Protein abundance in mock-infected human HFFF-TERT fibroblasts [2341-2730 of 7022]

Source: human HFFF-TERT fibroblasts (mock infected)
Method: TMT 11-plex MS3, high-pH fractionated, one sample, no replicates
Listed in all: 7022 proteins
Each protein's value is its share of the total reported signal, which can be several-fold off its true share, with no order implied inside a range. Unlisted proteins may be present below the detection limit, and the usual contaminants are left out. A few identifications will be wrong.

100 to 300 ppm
ATP-binding cassette sub-family C member 4 (ABCC4)
Axin interactor, dorsalization-associated protein (AIDA)
DCC-interacting protein 13-alpha (APPL1)
Arginine and glutamate-rich protein 1 (ARGLU1)
PRA1 family protein 3 (ARL6IP5)
Arf-GAP with SH3 domain, ANK repeat and PH domain-containing protein 2 (ASAP2)
ATPase family AAA domain-containing protein 3A (ATAD3A)
Phospholipid-transporting ATPase IG (ATP11C)
Sodium/potassium-transporting ATPase subunit beta-1 (ATP1B1)
Ataxin-10 (ATXN10)
BAR/IMD domain-containing adapter protein 2 (BAIAP2)
BAR/IMD domain-containing adapter protein 2-like 1 (BAIAP2L1)
Branched-chain-amino-acid aminotransferase, cytosolic (BCAT1)
Ribosome biogenesis protein BOP1 (BOP1)
Centrosomal protein of 97 kDa (CEP97)
Charged multivesicular body protein 2a (CHMP2A)
Charged multivesicular body protein 3 (CHMP3)
Chloride channel CLIC-like protein 1 (CLCC1)
ATP-dependent clpX-like chaperone, mitochondrial (CLPX)
Protein canopy homolog 2 (CNPY2)
COP9 signalosome complex subunit 6 (COPS6)
Serine/threonine-protein phosphatase CPPED1 (CPPED1)
Cysteine-rich protein 1 (CRIP1)
Alpha-crystallin B chain (CRYAB)
Protein CutA (CUTA)
Spliceosome-associated protein CWC15 homolog (CWC15)
Delta(24)-sterol reductase (DHCR24)
DnaJ homolog subfamily C member 11 (DNAJC11)
Protein DOP1B (DOP1B)
D-aminoacyl-tRNA deacylase 1 (DTD1)
Probable rRNA-processing protein EBP2 (EBNA1BP2)
Eukaryotic translation initiation factor 6 (EIF6)
Elongator complex protein 1 (ELP1)
EGF domain-specific O-linked N-acetylglucosamine transferase (EOGT)
Epidermal growth factor receptor kinase substrate 8-like protein 2 (EPS8L2)
Endoplasmic reticulum aminopeptidase 2 (ERAP2)
Exocyst complex component 6B (EXOC6B)
Acyl-CoA 6-desaturase (FADS2)
Protein FAM98B (FAM98B)
FHF complex subunit HOOK interacting protein 2A (FHIP2A)
Four and a half LIM domains protein 3 (FHL3)
Peptidyl-prolyl cis-trans isomerase FKBP14 (FKBP14)
Peptidyl-prolyl cis-trans isomerase FKBP2 (FKBP2)
Fragile X messenger ribonucleoprotein 1 (FMR1)
GA-binding protein alpha chain (GABPA)
Galactokinase (GALK1)
Gamma-glutamylcyclotransferase (GGCT)
Gamma-glutamyl hydrolase (GGH)
Guanine nucleotide-binding protein G(I)/G(S)/G(O) subunit gamma-12 (GNG12)
Glucosamine-6-phosphate deaminase 1 (GNPDA1)
G patch domain-containing protein 4 (GPATCH4)
Phospholipid hydroperoxide glutathione peroxidase GPX4 (GPX4)
Glutathione S-transferase Mu 2 (GSTM2)
Transcription initiation factor IIE subunit beta (GTF2E2)
Histone H2A.Z (H2AZ1)
Heat shock 70 kDa protein 4L (HSPA4L)
Hsp70-binding protein 1 (HSPBP1)
Integrator complex subunit 3 (INTS3)
Importin-4 (IPO4)
Kinesin-like protein KIF1B (KIF1B)
Importin subunit alpha-7 (KPNA6)
Endoribonuclease LACTB2 (LACTB2)
Layilin (LAYN)
DNA ligase 1 (LIG1)
DNA ligase 3 (LIG3)
Leucyl-cystinyl aminopeptidase (LNPEP)
Endoplasmic reticulum junction formation protein lunapark (LNPK)
Leucine-rich repeat and calponin homology domain-containing protein 1 (LRCH1)
Mitogen-activated protein kinase 14 (MAPK14)
Serine/threonine-protein kinase MARK2 (MARK2)
Malignant T-cell-amplified sequence 1 (MCTS1)
NAD-dependent malic enzyme, mitochondrial (ME2)
Mediator of RNA polymerase II transcription subunit 1 (MED1)
[F-actin]-monooxygenase MICAL2 (MICAL2)
Molybdopterin synthase catalytic subunit (MOCS2)
Large ribosomal subunit protein uL15m (MRPL15)
Mitochondrial carrier homolog 2 (MTCH2)
Diphosphomevalonate decarboxylase (MVD)
Nuclear receptor corepressor 1 (NCOR1)
Neurofibromin (NF1)
5'-nucleotidase domain-containing protein 1 (NT5DC1)
Cleavage and polyadenylation specificity factor subunit 5 (NUDT21)
Kinetochore protein Nuf2 (NUF2)
Nuclear pore complex protein Nup160 (NUP160)
Nucleoporin NUP188 (NUP188)
Polyadenylate-binding protein-interacting protein 1 (PAIP1)
p21-activated protein kinase-interacting protein 1 (PAK1IP1)
Partitioning defective 3 homolog (PARD3)
Ethanolamine-phosphate cytidylyltransferase (PCYT2)
Programmed cell death protein 4 (PDCD4)
Phosphatidylinositol 4-kinase alpha (PI4KA)
Peptidyl-prolyl cis-trans isomerase NIMA-interacting 1 (PIN1)
Pogo transposable element with ZNF domain (POGZ)
Phosphopantothenate--cysteine ligase (PPCS)
Peptidyl-prolyl cis-trans isomerase C (PPIC)
Serine/threonine-protein phosphatase 2A activator (PTPA)
Tyrosine-protein phosphatase non-receptor type 14 (PTPN14)
Pyrroline-5-carboxylate reductase 2 (PYCR2)
Ras-related protein Rab-2B (RAB2B)
Ras-related protein Rab-6A (RAB6A)
Rab GTPase-binding effector protein 2 (RABEP2)
RNA-binding motif, single-stranded-interacting protein 2 (RBMS2)
Replication factor C subunit 2 (RFC2)
Replication factor C subunit 4 (RFC4)
Rho-related GTP-binding protein RhoG (RHOG)
Large ribosomal subunit protein eL38 (RPL38)
Regulation of nuclear pre-mRNA domain-containing protein 2 (RPRD2)
Ras-related GTP-binding protein B (RRAGB)
Ribosomal RNA processing protein 1 homolog A (RRP1)
Septin-4 (SEPTIN4)
Endophilin-B1 (SH3GLB1)
Superkiller complex protein 2 (SKIC2)
Superkiller complex protein 8 (SKIC8)
SLAIN motif-containing protein 2 (SLAIN2)
Synaptosomal-associated protein 23 (SNAP23)
Sorting nexin-4 (SNX4)
Serine/arginine-rich splicing factor 6 (SRSF6)
STAM-binding protein (STAMBP)
Starch-binding domain-containing protein 1 (STBD1)
Striatin-4 (STRN4)
Tubulin-specific chaperone C (TBCC)
Tubulin-specific chaperone D (TBCD)
T-box transcription factor TBX3 (TBX3)
Tudor domain-containing protein 7 (TDRD7)
Thymosin beta-10 (TMSB10)
Thioredoxin-related transmembrane protein 1 (TMX1)
E3 ubiquitin-protein ligase TRIM21 (TRIM21)
Tripartite motif-containing protein 5 (TRIM5)
Pachytene checkpoint protein 2 homolog (TRIP13)
Thioredoxin-interacting protein (TXNIP)
Thioredoxin reductase 2, mitochondrial (TXNRD2)
Ubiquitin-conjugating enzyme E2 L3 (UBE2L3)
E3 ubiquitin-protein ligase UBR2 (UBR2)
Putative E3 ubiquitin-protein ligase UBR7 (UBR7)
pre-mRNA 3' end processing protein WDR33 (WDR33)
Protein Wiz (WIZ)
DNA repair protein XRCC4 (XRCC4)
Zinc finger FYVE domain-containing protein 1 (ZFYVE1)

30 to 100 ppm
Acetoacetyl-CoA synthetase (AACS)
Mth938 domain-containing protein (AAMDC)
ATP-binding cassette sub-family D member 3 (ABCD3)
BRISC complex subunit Abraxas 2 (ABRAXAS2)
Medium-chain acyl-CoA ligase ACSF2, mitochondrial (ACSF2)
Actin-related protein 10 (ACTR10)
Disintegrin and metalloproteinase domain-containing protein 17 (ADAM17)
Actin filament-associated protein 1 (AFAP1)
Arf-GAP domain and FG repeat-containing protein 1 (AGFG1)
Arf-GAP domain and FG repeat-containing protein 2 (AGFG2)
Adenylate kinase 4, mitochondrial (AK4)
RAC-alpha serine/threonine-protein kinase (AKT1)
Alpha-1,3/1,6-mannosyltransferase ALG2 (ALG2)
Anaphase-promoting complex subunit 1 (ANAPC1)
AP-3 complex subunit sigma-1 (AP3S1)
Apolipoprotein L2 (APOL2)
ADP-ribosylation factor GTPase-activating protein 1 (ARFGAP1)
Brefeldin A-inhibited guanine nucleotide-exchange protein 2 (ARFGEF2)
Rho GTPase-activating protein 10 (ARHGAP10)
Rho GTPase-activating protein 12 (ARHGAP12)
Rho guanine nucleotide exchange factor 10 (ARHGEF10)
AT-rich interactive domain-containing protein 1B (ARID1B)
AT-rich interactive domain-containing protein 5B (ARID5B)
ADP-ribosylation factor-like protein 3 (ARL3)
Armadillo repeat-containing protein 8 (ARMC8)
Armadillo repeat-containing X-linked protein 2 (ARMCX2)
ATP synthase peripheral stalk subunit b, mitochondrial (ATP5PB)
Beta-2-microglobulin (B2M)
Bcl-2-like protein 13 (BCL2L13)
Biglycan (BGN)
Protein bicaudal C homolog 1 (BICC1)
Bleomycin hydrolase (BLMH)
Leydig cell tumor 10 kDa protein homolog (C19orf53)
Splicing factor C9orf78 (C9orf78)
Calcium/calmodulin-dependent protein kinase type II subunit gamma (CAMK2G)
Coiled-coil domain-containing protein 25 (CCDC25)
Coiled-coil domain-containing protein 80 (CCDC80)
Coiled-coil domain-containing protein 9 (CCDC9)
CD59 glycoprotein (CD59)
Cell division cycle protein 23 homolog (CDC23)
Cdc42 effector protein 1 (CDC42EP1)
Centromere protein C (CENPC)
Chitinase domain-containing protein 1 (CHID1)
Protein cholesin (CHLSN)
CCR4-NOT transcription complex subunit 3 (CNOT3)
Collagen alpha-1(XIV) chain (COL14A1)
Collagen alpha-1(XVI) chain (COL16A1)
Cytochrome c oxidase subunit 6B1 (COX6B1)
Cleavage and polyadenylation specificity factor subunit 3 (CPSF3)
Casein kinase I isoform alpha (CSNK1A1)
C-terminal-binding protein 2 (CTBP2)
Beta-catenin-like protein 1 (CTNNBL1)
Dipeptidyl peptidase 1 (CTSC)
Spliceosome-associated protein CWC27 homolog (CWC27)
Lipoamide acyltransferase component of branched-chain alpha-keto acid dehydrogenase complex, mitochondrial (DBT)
DDB1- and CUL4-associated factor 6 (DCAF6)
Deoxycytidine kinase (DCK)
m7GpppX diphosphatase (DCPS)
Dynactin subunit 5 (DCTN5)
N(G),N(G)-dimethylarginine dimethylaminohydrolase 1 (DDAH1)
ATP-dependent RNA helicase DDX50 (DDX50)
ATP-dependent RNA helicase DDX54 (DDX54)
DENN domain-containing protein 3 (DENND3)
DNA fragmentation factor subunit alpha (DFFA)
Dehydrogenase/reductase SDR family member 7 (DHRS7)
Putative ATP-dependent RNA helicase DHX57 (DHX57)
Diablo IAP-binding mitochondrial protein (DIABLO)
Endoribonuclease Dicer (DICER1)
DnaJ homolog subfamily B member 12 (DNAJB12)
E3 ubiquitin-protein ligase DTX3L (DTX3L)
Deoxyuridine 5'-triphosphate nucleotidohydrolase, mitochondrial (DUT)
Dysferlin (DYSF)
Selenocysteine-specific elongation factor (EEFSEC)
Histone-lysine N-methyltransferase EHMT2 (EHMT2)
Eukaryotic translation initiation factor 1A, X-chromosomal (EIF1AX)
Eukaryotic translation initiation factor 2D (EIF2D)
Alpha-endosulfine (ENSA)
Ectopic P granules protein 5 homolog (EPG5)
Epoxide hydrolase 1 (EPHX1)
Epsin-2 (EPN2)
Exosome complex component CSL4 (EXOSC1)
Ubiquitin-like FUBI-ribosomal protein eS30 fusion protein (FAU)
Uncharacterized protein FLJ45252 (FLJ45252)
Vascular endothelial growth factor receptor 1 (FLT1)
Forkhead box protein K1 (FOXK1)
UDP-glucose 4-epimerase (GALE)
GTPase-activating protein and VPS9 domain-containing protein 1 (GAPVD1)
Glutamate--cysteine ligase catalytic subunit (GCLC)
GDP-L-fucose synthase (GFUS)
Alpha-galactosidase A (GLA)
Glycolipid transfer protein (GLTP)
Glia maturation factor beta (GMFB)
Golgi phosphoprotein 3 (GOLPH3)
Golgi reassembly-stacking protein 2 (GORASP2)
Glycogen synthase kinase-3 alpha (GSK3A)
Glutathione S-transferase kappa 1 (GSTK1)
Histone H1.1 (H1-1)
Hydroxyacylglutathione hydrolase, mitochondrial (HAGH)
Histone acetyltransferase type B catalytic subunit (HAT1)
Holocytochrome c-type synthase (HCCS)
Histone deacetylase 7 (HDAC7)
HEAT repeat-containing protein 3 (HEATR3)
Heme-binding protein 2 (HEBP2)
Probable E3 ubiquitin-protein ligase HERC1 (HERC1)
Porphobilinogen deaminase (HMBS)
High mobility group protein HMGI-C (HMGA2)
Non-histone chromosomal protein HMG-17 (HMGN2)
High mobility group nucleosome-binding domain-containing protein 5 (HMGN5)
GTPase HRas (HRAS)
Estradiol 17-beta-dehydrogenase 11 (HSD17B11)
Interferon-induced protein with tetratricopeptide repeats 5 (IFIT5)
Tyrosine-protein kinase JAK1 (JAK1)
Junctophilin-2 (JPH2)
Kinesin-like protein KIF3B (KIF3B)
Kinesin light chain 4 (KLC4)
Importin subunit alpha-3 (KPNA4)
LEM domain-containing protein 2 (LEMD2)
Protein LZIC (LZIC)
Macoilin (MACO1)
Protein mago nashi homolog 2 (MAGOHB)
Mitogen-activated protein kinase kinase kinase kinase 5 (MAP4K5)
Mitogen-activated protein kinase 3 (MAPK3)
Mitogen-activated protein kinase 8 (MAPK8)
Microtubule-associated protein RP/EB family member 3 (MAPRE3)
MARCKS-related protein (MARCKSL1)
MTOR-associated protein MEAK7 (MEAK7)
Microfibrillar-associated protein 1 (MFAP1)
Methylated-DNA--protein-cysteine methyltransferase (MGMT)
Motile sperm domain-containing protein 2 (MOSPD2)
DBH-like monooxygenase protein 1 (MOXD1)
Large ribosomal subunit protein uL11m (MRPL11)
Large ribosomal subunit protein mL44 (MRPL44)
Multivesicular body subunit 12A (MVB12A)
Unconventional myosin-X (MYO10)
NADH dehydrogenase [ubiquinone] flavoprotein 3, mitochondrial (NDUFV3)
Nectin-3 (NECTIN3)
Neurofilament heavy polypeptide (NEFH)
Neudesin (NENF)
Protein NipSnap homolog 1 (NIPSNAP1)
Nucleolar protein 10 (NOL10)
Nucleolar protein 6 (NOL6)
Nuclear speckle splicing regulatory protein 1 (NSRP1)
Protein numb homolog (NUMB)
Nuclear pore complex protein Nup85 (NUP85)
Outer dense fiber protein 2 (ODF2)
Oxysterol-binding protein-related protein 1 (OSBPL1A)
Oxysterol-binding protein-related protein 9 (OSBPL9)
Ubiquitin thioesterase OTUB1 (OTUB1)
Phosphatase and actin regulator 2 (PHACTR2)
Putative phospholipase B-like 2 (PLBD2)
1-phosphatidylinositol 4,5-bisphosphate phosphodiesterase beta-1 (PLCB1)
1-phosphatidylinositol 4,5-bisphosphate phosphodiesterase beta-4 (PLCB4)
Pleckstrin homology domain-containing family O member 2 (PLEKHO2)
GDP-fucose protein O-fucosyltransferase 1 (POFUT1)
Peptidyl-prolyl cis-trans isomerase-like 1 (PPIL1)
Peptidyl-prolyl cis-trans isomerase-like 4 (PPIL4)
Serine/threonine-protein phosphatase 2A catalytic subunit beta isoform (PPP2CB)
Serine/threonine-protein phosphatase 4 regulatory subunit 3B (PPP4R3B)
Serine/threonine-protein kinase D1 (PRKD1)
Ribose-phosphate pyrophosphokinase 1 (PRPS1)
26S proteasome non-ATPase regulatory subunit 10 (PSMD10)
26S proteasome non-ATPase regulatory subunit 7 (PSMD7)
Pseudouridylate synthase 1 homolog (PUS1)
Ras-related protein Rab-21 (RAB21)
Ras-related protein Rab-32 (RAB32)
Ras-related protein Rab-35 (RAB35)
Ras-related protein Rab-3B (RAB3B)
Ras-related protein Rab-5A (RAB5A)
Ras-related protein Rab-5B (RAB5B)
Probable arginine--tRNA ligase, mitochondrial (RARS2)
Ras GTPase-activating protein 3 (RASA3)
RNA-binding protein 12 (RBM12)
Pre-mRNA-splicing factor RBM22 (RBM22)
RNA-binding protein 27 (RBM27)
Retinol dehydrogenase 11 (RDH11)
Rapamycin-insensitive companion of mTOR (RICTOR)
Regulator of microtubule dynamics protein 1 (RMDN1)
Regulator of microtubule dynamics protein 3 (RMDN3)
Ribonuclease H2 subunit A (RNASEH2A)
RING finger protein 214 (RNF214)
RNA-binding protein with serine-rich domain 1 (RNPS1)
Large ribosomal subunit protein uL29 (RPL35)
Regulation of nuclear pre-mRNA domain-containing protein 1B (RPRD1B)
Ubiquitin-ribosomal protein eS31 fusion protein (RPS27A)
Ribosomal protein S6 kinase alpha-3 (RPS6KA3)
Regulatory-associated protein of mTOR (RPTOR)
Reticulon-3 (RTN3)
Protein Smaug homolog 2 (SAMD4B)
Small COPII coat GTPase SAR1A (SAR1A)
Small COPII coat GTPase SAR1B (SAR1B)
Retinoid-inducible serine carboxypeptidase (SCPEP1)
Small EDRK-rich factor 2 (SERF2)
Histone-lysine N-methyltransferase SETD2 (SETD2)
Sideroflexin-1 (SFXN1)
Signal-induced proliferation-associated protein 1 (SIPA1)
Solute carrier family 12 member 4 (SLC12A4)
Mitochondrial 2-oxoglutarate/malate carrier protein (SLC25A11)
Electrogenic aspartate/glutamate antiporter SLC25A12, mitochondrial (SLC25A12)
Mitochondrial glutamate carrier 1 (SLC25A22)
Sodium bicarbonate cotransporter 3 (SLC4A7)
U2 small nuclear ribonucleoprotein B'' (SNRPB2)
Small nuclear ribonucleoprotein F (SNRPF)
Sorting nexin-7 (SNX7)
Transcription factor Sp1 (SP1)
Spectrin beta chain, non-erythrocytic 2 (SPTBN2)
Serine palmitoyltransferase 1 (SPTLC1)
S1 RNA-binding domain-containing protein 1 (SRBD1)
Sorcin (SRI)
Signal recognition particle 9 kDa protein (SRP9)
Single-stranded DNA-binding protein, mitochondrial (SSBP1)
Translocon-associated protein subunit alpha (SSR1)
Signal transducing adapter molecule 2 (STAM2)
StAR-related lipid transfer protein 13 (STARD13)
Signal transducer and activator of transcription 2 (STAT2)
Syntaxin-5 (STX5)
Syntaxin-7 (STX7)
Small ubiquitin-related modifier 3 (SUMO3)
TBC1 domain family member 9B (TBC1D9B)
Serine/threonine-protein kinase TBK1 (TBK1)
Transcription elongation factor A protein-like 4 (TCEAL4)
THO complex subunit 5 (THOC5)
THO complex subunit 7 (THOC7)
Triokinase/FMN cyclase (TKFC)
TOM1-like protein 2 (TOM1L2)
Thiopurine S-methyltransferase (TPMT)
E3 ubiquitin-protein ligase TRIM32 (TRIM32)
Tuberin (TSC2)
Elongation factor Ts, mitochondrial (TSFM)
Translin-associated protein X (TSNAX)
Terminal uridylyltransferase 7 (TUT7)
Ubiquitin-associated protein 2 (UBAP2)
Ubiquitin-conjugating enzyme E2 G1 (UBE2G1)
Ubiquitin-conjugating enzyme E2 H (UBE2H)
Ubiquitin-conjugating enzyme E2 variant 2 (UBE2V2)
Ubiquitin-like domain-containing CTD phosphatase 1 (UBLCP1)
Ubiquitin-conjugating enzyme E2 variant 3 (UEVLD)
BRCA1-A complex subunit RAP80 (UIMC1)
Regulator of nonsense transcripts 3B (UPF3B)
Cytochrome b-c1 complex subunit 7 (UQCRB)
Unconventional prefoldin RPB5 interactor 1 (URI1)
U3 small nucleolar RNA-associated protein 15 homolog (UTP15)
Protein VAC14 homolog (VAC14)
Vesicle-associated membrane protein 7 (VAMP7)
Versican core protein (VCAN)
Vacuolar protein sorting-associated protein 33A (VPS33A)
Vacuolar protein sorting-associated protein 41 homolog (VPS41)
Methylosome protein WDR77 (WDR77)
DNA repair protein XRCC1 (XRCC1)
YTH domain-containing family protein 2 (YTHDF2)
Zinc finger CCCH-type antiviral protein 1-like (ZC3HAV1L)
Zinc finger MYM-type protein 4 (ZMYM4)
Zinc finger protein 330 (ZNF330)